DNA polymerase processivity factor (UL44) in Human cytomegalovirus

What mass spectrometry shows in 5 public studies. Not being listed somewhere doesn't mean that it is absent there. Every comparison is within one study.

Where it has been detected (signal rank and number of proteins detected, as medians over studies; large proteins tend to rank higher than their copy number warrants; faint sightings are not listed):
• HFFF-TERT fibroblasts (Homo sapiens with Human betaherpesvirus 5); no. 61 of 7800 (1 study)
• HFFF2 cells (Homo sapiens with Human betaherpesvirus 5); no. 64 of 6800 (1 study)

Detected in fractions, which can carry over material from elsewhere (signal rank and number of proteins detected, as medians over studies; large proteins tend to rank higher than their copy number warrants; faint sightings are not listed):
• virions (Human betaherpesvirus 5 with Homo sapiens); no. 79 of 2300 (2 studies, 21 to 140)
• fibroblasts, virions (human cytomegalovirus with Homo sapiens); no. 88 of 400 (1 study)